**Tb927.7.4910 – hypothetical protein, conserved in Trypanosoma brucei**

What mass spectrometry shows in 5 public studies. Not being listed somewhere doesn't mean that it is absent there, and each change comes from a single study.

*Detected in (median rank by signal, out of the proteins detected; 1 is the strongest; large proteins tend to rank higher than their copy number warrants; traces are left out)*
  bloodstream form	rank 600 of 3900 (1 study)
  cultured cells	rank 750 of 3600 (3 studies, 750 to 970)

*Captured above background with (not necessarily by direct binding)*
  TbVPS23 pull-down vs untagged control pull-down [anti-GFP pull-downs from cryomilled Trypanosoma brucei cells]: 3.9-fold (n=2)